Title: YTP1 (Protein YTP1) in Saccharomyces cerevisiae [P53584]

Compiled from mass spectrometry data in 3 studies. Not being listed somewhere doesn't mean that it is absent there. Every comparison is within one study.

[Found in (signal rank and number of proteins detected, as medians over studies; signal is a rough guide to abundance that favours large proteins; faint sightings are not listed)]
cultured cells: #2700 of 3900 (1 study)

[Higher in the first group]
vps1 deletion vs wild type [vacuoles isolated from Saccharomyces cerevisiae cells]: 13× (n=3)

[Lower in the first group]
2 h recovery vs YPE growth, wild type [Saccharomyces cerevisiae cells]: 1.6× (n=3)